**PE P-20:3_22:4**

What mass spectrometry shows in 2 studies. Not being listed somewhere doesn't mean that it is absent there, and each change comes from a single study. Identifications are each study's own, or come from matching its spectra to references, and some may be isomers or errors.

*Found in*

- superior frontal grey matter (Homo sapiens): 1 study
- superior frontal white matter (Homo sapiens): 1 study
- superior parietal grey matter (Homo sapiens): 1 study
- superior parietal white matter (Homo sapiens): 1 study
- liver (Mus musculus): 1 study
- brain (Mus musculus): 1 study